At1g42440/F7F22_7 (At1g42440) in Arabidopsis thaliana [AT1G42440]

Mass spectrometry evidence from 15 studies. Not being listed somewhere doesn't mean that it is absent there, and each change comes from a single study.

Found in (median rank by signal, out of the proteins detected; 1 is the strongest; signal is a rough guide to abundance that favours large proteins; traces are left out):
- cell suspension culture | no. 1600 of 4800 (1 study)
- seedling | no. 2800 of 6100 (3 studies, 930 to 3800)
- cultured cells | no. 3000 of 4700 (2 studies, 1800 to 4200)
- root | no. 3600 of 6400 (2 studies, 1900 to 5300)
- seed | no. 5200 of 7800 (1 study)

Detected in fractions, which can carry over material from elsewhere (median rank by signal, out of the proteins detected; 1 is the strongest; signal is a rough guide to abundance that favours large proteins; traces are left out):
- cultured cells, clathrin-coated vesicles | no. 750 of 3400 (1 study)
- cell suspension culture, soluble fraction | no. 1100 of 6000 (1 study)

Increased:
- phosphate vs phosphate-starved [Arabidopsis thaliana suspension cell cultures]: 2.6× (n=4)
- phosphite vs phosphate-starved [Arabidopsis thaliana suspension cell cultures]: 2.3× (n=4)
- imbibed (48 h) vs freshly harvested seeds, polysomal fraction [seeds of Arabidopsis thaliana accession Col-0]: 5.6× (n=3)
- proUBQ10::sfGFP-MfnG (OMY-producing) vs wild type [shoots of 14-day-old Arabidopsis thaliana seedlings grown on MS Gelzan plates]: 1.7× (n=3)

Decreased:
- cycloheximide (24 h) vs no cycloheximide (24 h), wild type [15-day-old Arabidopsis thaliana Col-0 seedlings grown on MS agar with 1% sucrose]: quantified only in WT 24 h (n=5)
- light-grown vs dark-grown [Arabidopsis thaliana cell suspension cultures]: 1.7× (n=4)
- carbon starvation vs control with carbon [Arabidopsis thaliana Col-0 plants]: 3.1× (n=4)
- carbon starvation vs control with carbon, in atg5 knockout [Arabidopsis thaliana plants]: 3.3× (n=4)
- nitrogen starvation vs control with nitrogen, in atg5 knockout [Arabidopsis thaliana plants]: 1.8× (n=4)
- carbon starvation vs control with carbon, in atg7 knockout [Arabidopsis thaliana plants]: 3× (n=4); this study has 3 more such comparisons